EIF(ISO)4E Eukaryotic translation initiation factor isoform 4E, Arabidopsis thaliana [O04663]

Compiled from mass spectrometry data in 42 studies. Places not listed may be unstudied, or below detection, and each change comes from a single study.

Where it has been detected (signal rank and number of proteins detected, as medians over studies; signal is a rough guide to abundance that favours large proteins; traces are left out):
• rosette  rank 740 of 2500 (3 studies, 660 to 1800)
• seed  rank 1500 of 7800 (1 study)
• root  rank 1400 of 6600 (5 studies, 840 to 2400)
• seedling  rank 1500 of 4700 (15 studies, middle half 1300 to 1900)
• mature pollen  rank 1400 of 3700 (1 study)
• whole plant  rank 1600 of 4600 (4 studies, 1300 to 2600)
• cultured cells  rank 1500 of 3500 (3 studies, 1400 to 1700)
• shoot  rank 1900 of 4400 (5 studies, 1300 to 3600)
• leaf epidermis  rank 1800 of 3700 (1 study)
• leaf  rank 1800 of 3500 (4 studies, 1400 to 1800)
• leaf epidermis (Arabidopsis thaliana with Fusarium graminearum)  rank 2100 of 3600 (1 study)
• cell suspension culture  rank 2700 of 4800 (1 study)

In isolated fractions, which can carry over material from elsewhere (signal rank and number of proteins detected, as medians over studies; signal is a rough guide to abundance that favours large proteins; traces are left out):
• cell suspension culture, soluble fraction  rank 1100 of 6000 (1 study)

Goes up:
• rosette leaves of hydroponically grown Arabidopsis thaliana Col-0 plants; simultaneous copper and iron deficiency vs control: 1.7-fold (n=4)
• seeds of Arabidopsis thaliana Col-0; 72 h vs 48 h after imbibition: 1.7-fold (n=3)

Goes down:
• whole seedlings of Arabidopsis thaliana Col-0 grown 3 days in the dark; 72 h white light vs 0 h (etiolated): 1.8-fold (n=3)
• whole seedlings of Arabidopsis thaliana Col-0 grown 3 days in the dark; 96 h white light vs 0 h (etiolated): 1.7-fold (n=3)

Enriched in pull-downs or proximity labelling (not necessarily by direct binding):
• m7GTP cap pull-downs from whole wild-type Col-0 Arabidopsis thaliana plants vs blank agarose bead pull-downs from whole wild-type Col-0 Arabidopsis thaliana plants; m7GTP cap pull-down vs blank agarose bead control, TuMV-infected: quantified only in WT TuMV cap (n=2)
• m7GTP cap pull-downs from whole eif4e1 knockout Arabidopsis thaliana plants vs blank agarose bead pull-downs from whole eif4e1 knockout Arabidopsis thaliana plants; m7GTP cap pull-down vs blank agarose bead control, mock-inoculated: quantified only in KO mock cap (n=2)
• m7GTP cap pull-downs from whole eif4e1 knockout Arabidopsis thaliana plants vs blank agarose bead pull-downs from whole eif4e1 knockout Arabidopsis thaliana plants; m7GTP cap pull-down vs blank agarose bead control, TuMV-infected: quantified only in KO TuMV cap (n=2)